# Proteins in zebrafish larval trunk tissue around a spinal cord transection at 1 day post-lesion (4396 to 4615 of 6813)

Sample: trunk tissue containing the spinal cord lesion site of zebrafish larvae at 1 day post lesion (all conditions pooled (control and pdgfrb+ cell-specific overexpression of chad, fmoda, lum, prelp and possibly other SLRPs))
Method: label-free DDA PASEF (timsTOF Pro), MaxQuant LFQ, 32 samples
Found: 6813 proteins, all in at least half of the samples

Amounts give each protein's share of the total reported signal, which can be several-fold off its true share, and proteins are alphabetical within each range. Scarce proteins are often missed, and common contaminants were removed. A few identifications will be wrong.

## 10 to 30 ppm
A0A2R8Q4D0 Importin N-terminal domain-containing protein
abhd10a Abhydrolase domain-containing 10, depalmitoylase a
abhd11 sn-1-specific diacylglycerol lipase ABHD11
aclyb ATP-citrate synthase
acmsd 2-amino-3-carboxymuconate-6-semialdehyde decarboxylase
acot7 Acyl-CoA thioesterase 7
agpat2 1-acyl-sn-glycerol-3-phosphate acyltransferase
AL954696.1 NOP9 nucleolar protein
anapc5 Anaphase-promoting complex subunit 5
ankrd13a Ankyrin repeat domain 13A
anpepb Aminopeptidase
antxr2a Anthrax toxin receptor
ap3m2 AP-3 complex subunit mu-2
araf A-Raf proto-oncogene, serine/threonine kinase
arfgap1 ADP-ribosylation factor GTPase-activating protein 1
arhgap10 Rho GTPase-activating protein 10
arih1 E3 ubiquitin-protein ligase arih1
ascc3 Activating signal cointegrator 1 complex subunit 3
aspg Asparaginase
atp13a1 Endoplasmic reticulum transmembrane helix translocase
b4galt1l Beta-1,4-galactosyltransferase 1
bgnb Biglycan
BX248510.1 39S ribosomal protein L49, mitochondrial
c2h1orf27 Protein odr-4 homolog
c3a.2 Complement component c3a, duplicate 2
cadm3 Cell adhesion molecule 3
ccdc124 Coiled-coil domain-containing protein 124
ccdc22 Coiled-coil domain-containing protein 22
cd82a Tetraspanin
cdkal1 Threonylcarbamoyladenosine tRNA methylthiotransferase
cgnl1 Cingulin-like 1
chmp5 Charged multivesicular body protein 5
chrne Cholinergic receptor, nicotinic, epsilon
cln5 CLN5 intracellular-trafficking protein
cog4 Conserved oligomeric Golgi complex subunit 4
commd5 COMM domain-containing protein 5
commd6 COMM domain-containing 6
coq5 2-methoxy-6-polyprenyl-1,4-benzoquinol methylase, mitochondrial
coro6 Coronin
cpa5 Carboxypeptidase A5
cpsf4 Cleavage and polyadenylation specificity factor subunit 4
csnk1db/csnk1da Casein kinase I isoform delta-B
ctsbb Cathepsin B
cyp27c1 Cytochrome P450 27C1
ddx47 DEAD (Asp-Glu-Ala-Asp) box polypeptide 47
dek DEK proto-oncogene
dhx16 RNA helicase
dhx37 Activating signal cointegrator 1 complex subunit 3
dnaaf10 Dynein axonemal assembly factor 10
dnajb6a DnaJ heat shock protein family (Hsp40) member B6a
dnajc17 DnaJ (Hsp40) homolog, subfamily C, member 17
dnttip2 Deoxynucleotidyltransferase, terminal,-interacting protein 2
dock7 Dedicator of cytokinesis 7
dohh Deoxyhypusine hydroxylase
dpysl2a Dihydropyrimidinase-related protein 2
ecsit Evolutionarily conserved signaling intermediate in Toll pathway, mitochondrial
eif4e2 Eukaryotic translation initiation factor 4E class II 2A
eif4ebp2 Eukaryotic translation initiation factor 4E-binding protein 2
elmod2 ELMO/CED-12 domain-containing 2
enpep Aminopeptidase
ensa Alpha-endosulfine
eps15l1a Epidermal growth factor receptor pathway substrate 15-like 1a
erbb2ip Erbb2-interacting protein
exoc7 Exocyst complex component 7
exosc4 Exosome component 4
exosc5 Exosome component 5
fahd1 Fumarylacetoacetate hydrolase domain-containing 1
fam151b Family with sequence similarity 151 member B
fam169ab Uncharacterized protein
fam98a Family with sequence similarity 98 member A
fnbp1b Formin-binding protein 1b
foxp4 Forkhead box P4
fstl1b Follistatin-like 1b
fundc1 FUN14 domain-containing protein 1
gde1 Glycerophosphodiester phosphodiesterase 1
gfm2 Ribosome-releasing factor 2, mitochondrial
ggt5a Gamma-glutamyltransferase 5a
glsa Glutaminase
gnpnat1 Glucosamine 6-phosphate N-acetyltransferase
gosr2 Golgi SNAP receptor complex member 2
grhl1 Grainyhead-like transcription factor 1
guk1a Guanylate kinase
gulp1 PTB domain-containing engulfment adapter protein 1
hccsa.1 Holocytochrome c-type synthase
heatr5b HEAT repeat-containing 5B
hemk1 HemK methyltransferase family member 1
hs2st1a Heparan sulfate 2-O-sulfotransferase 1
iba57 Iron-sulfur cluster assembly factor IBA57, mitochondrial
im:6907928 Bromodomain adjacent to zinc finger domain, 1A
itga3a Integrin, alpha 3a
itpr2 Inositol 1,4,5-trisphosphate receptor, type 2
itsn1 Intersectin 1 (SH3 domain protein)
kdm6a Lysine (K)-specific demethylase 6A
lactb Lactamase, beta
lage3 L antigen family member 3
lhpp Phospholysine phosphohistidine inorganic pyrophosphate phosphatase
LOC100149852 Importin subunit alpha
LOC100333765 Threonyl-tRNA synthetase
LOC561325 Rhodanese domain-containing protein
LOC792966 Carboxypeptidase
luc7l LUC7-like (S. cerevisiae)
mark2b Non-specific serine/threonine protein kinase
mmp30 Collagenase 3
mmp9 92 kDa gelatinase
mrpl17 39S ribosomal protein L17, mitochondrial
mrpl57 Large ribosomal subunit protein mL63
msh6 DNA mismatch repair protein
mtif2 Mitochondrial translational initiation factor 2
mtif3 Mitochondrial translational initiation factor 3
muc5.1 Mucin 5.1, oligomeric mucus/gel-forming
mynn Myoneurin
mzt2 Mitotic-spindle organizing protein 2
naa30 N-alpha-acetyltransferase 30, NatC catalytic subunit
naf1 H/ACA ribonucleoprotein complex non-core subunit NAF1
nck1b Cytoplasmic protein
ncor2 Nuclear receptor corepressor 2
ndc1 Nucleoporin NDC1
ndufaf5 Arginine-hydroxylase NDUFAF5, mitochondrial
nedd4a E3 ubiquitin-protein ligase
nova1 NOVA alternative-splicing regulator 1
nup160 Nucleoporin 160
olfml3a Olfactomedin-like protein 3A
osbpl2b Oxysterol-binding protein
oxa1l OXA1L mitochondrial inner membrane protein
pcm1 Pericentriolar material 1
pdk1 Protein-serine/threonine kinase
pelp1 Modulator of non-genomic activity of estrogen receptor
phf8 Histone lysine demethylase PHF8
phospho2 Phosphatase, orphan 2
pi4kb Phosphatidylinositol 4-kinase beta
pias4a E3 SUMO-protein ligase PIAS4-A
plxdc2 Plexin domain-containing 2
plxnc1 Plexin C1
pnpo Pyridoxal 5-phosphate synthase
ppp1r37 Protein phosphatase 1 regulatory subunit 37
prkg1a cGMP-dependent protein kinase
prpf4ba PRP4 pre-mRNA-processing factor 4 homolog
psme2 Proteasome activator subunit 2
ptenb Phosphatidylinositol 3,4,5-trisphosphate 3-phosphatase and dual-specificity protein phosphatase PTEN
pus1 Pseudouridine synthase 1
rab18a RAB18A, member RAS oncogene family
rab3gap1 Rab3 GTPase-activating protein catalytic subunit
rabgef1 RAB guanine nucleotide exchange factor (GEF) 1
ranbp9 Ran-binding protein 9
rbbp6 Retinoblastoma-binding protein 6
rbm45 RNA-binding motif protein 45
rprd2a Regulation of nuclear pre-mRNA domain-containing 2a
rras2 Small monomeric GTPase
rrp7a Ribosomal RNA-processing 7 homolog A
rxrba Retinoic acid receptor RXR-beta-A
scamp2l Secretory carrier-associated membrane protein
selenoj Selenoprotein J
seph Selenoprotein H
sept9b Sept9b protein
sh3gl2 SH3 domain-containing GRB2-like 2a, endophilin A1
si:ch1073-398f15.1 Cardiomyopathy-associated protein 5
si:ch211-106a19.1 Oxysterol-binding protein
si:ch211-194m7.3
si:ch211-206k20.5 Mitochondrial transcription rescue factor 1
si:ch211-285f17.1
si:ch211-79l17.1
si:ch73-263o4.4 L-serine ammonia-lyase
si:ch73-265h17.2 Si:ch73-265h17.2
si:ch73-44m9.3
si:dkey-12j5.1 Si:dkey-12j5.1
si:dkey-17o15.2 Forty-two-three domain-containing protein 1
si:dkey-187j14.4 Si:dkey-187j14.4
si:dkey-201c1.2 Solute carrier family 25 member 22a
si:dkey-228a15.1 Si:dkey-228a15.1
si:dkey-28n18.9 Si:dkey-28n18.9
si:dkey-29p10.4 Si:dkey-29p10.4
si:dkey-43i4.1 Cordon-bleu WH2 repeat protein-like 1a
si:dkeyp-77c8.5 Si:dkeyp-77c8.5
slc27a2b long-chain-fatty-acid--CoA ligase
slc30a9 Proton-coupled zinc antiporter SLC30A9, mitochondrial
slc6a9 Transporter
slmapa Sarcolemma-associated protein a
slmapb Sarcolemma-associated protein b
sltm SAFB-like, transcription modulator
smtnl1 Smoothelin-like 1
snx7 Sorting nexin 7
sorbs3 Sorbin and SH3 domain-containing 3
soul4 Heme-binding protein soul4
sqstm1 Sequestosome 1
srsf6a Serine and arginine-rich-splicing factor 6a
stard10 StAR-related lipid transfer (START) domain-containing 10
stard14 START domain containing 10
steep1 STING ER exit protein
suox Sulfite oxidase
syk Tyrosine-protein kinase
syne3 Spectrin repeat-containing, nuclear envelope family member 3
taf6 TAF6 RNA polymerase II, TATA box-binding protein (TBP)-associated factor
tbcd Tubulin folding cofactor D
tcof1 Si:ch73-308l14.2
tex10 Testis-expressed protein 10 homolog
thoc7 THO complex subunit 7 homolog
tma16 Translation machinery-associated protein 16
tppp2 Tubulin polymerization-promoting protein family member 3
ttc9c Tetratricopeptide repeat domain 9C
ttl Tubulin tyrosine ligase
tut1 Speckle targeted PIP5K1A-regulated poly(A) polymerase
tut7 PAP-associated domain-containing protein
txlna Taxilin alpha
ubac1 E3 ubiquitin-protein ligase subunit KPC2
ube2f NEDD8-conjugating enzyme UBE2F
ube3c HECT-type E3 ubiquitin transferase
usp47 Ubiquitin-specific peptidase 47
vars2 Valyl-tRNA synthetase
vps11 Vacuolar protein sorting-associated protein 11 homolog
wdhd1 WD repeat and HMG-box DNA-binding protein 1
wdr4 tRNA (guanine-N(7)-)-methyltransferase non-catalytic subunit wdr4
wdr7 Uncharacterized protein
wdr75 WD repeat-containing protein 75
yars2 Tyrosine--tRNA ligase
zdhhc13 Putative palmitoyltransferase ZDHHC13
zgc:110319 NFU1 iron-sulfur cluster scaffold homolog, mitochondrial
zgc:172051 Zgc:172051
zgc:64106
zmp:0000001200 Uncharacterized protein
zwilch Protein zwilch homolog